== TPD52L2 (Uncharacterized protein) in Gallus gallus ==

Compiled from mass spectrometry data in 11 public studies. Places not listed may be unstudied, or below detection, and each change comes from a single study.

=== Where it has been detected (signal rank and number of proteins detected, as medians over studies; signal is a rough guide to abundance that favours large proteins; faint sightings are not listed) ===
- liver: no. 450 of 3300 (2 studies, 200 to 690)
- bursa of Fabricius (Gallus gallus with Reticuloendotheliosis virus): no. 600 of 5600 (1 study)
- DT40 cells: no. 570 of 5100 (2 studies, 230 to 910)
- brain: no. 750 of 6300 (1 study)
- embryonic fibroblasts: no. 480 of 2300 (1 study)
- midbrain: no. 830 of 5800 (1 study)
- chondrogenic micromass culture: no. 1100 of 5900 (1 study)
- skeletal muscle: no. 660 of 1000 (1 study)

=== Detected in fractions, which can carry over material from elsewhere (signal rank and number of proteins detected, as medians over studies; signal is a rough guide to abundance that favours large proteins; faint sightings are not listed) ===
- DT40 cells, chromatin: no. 960 of 4200 (1 study)

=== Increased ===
- chondrogenic micromass cultures from chicken embryonic limb bud chondroprogenitor cells | day 15 vs day 1 of chondrogenic culture | 1.6-fold (n=3)

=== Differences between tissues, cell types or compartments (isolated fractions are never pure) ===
- Gallus gallus embryo cells | migrasomes (collagen) vs cell body | 1.4-fold lower (n=3)
- Gallus gallus embryo cells | migrasomes (trypsin) vs cell body | 1.6-fold lower (n=2)

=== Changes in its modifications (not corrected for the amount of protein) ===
- S186 phosphorylation (A0A1D5NXQ7): chicken embryos (blastoderm) | 4 h incubation at 37.8 °C vs diapause | 3-fold lower (n=3)
- S201+S205 phosphorylation (A0A1D5NXQ7): chicken embryos (blastoderm) | 4 h incubation at 37.8 °C vs diapause | 2.1-fold lower (n=3)
- S29 phosphorylation (A0A1D5NXQ7): chicken embryos (blastoderm) | diapause (cold storage at 16 °C for about a week) vs fresh | 1.3-fold higher (n=3)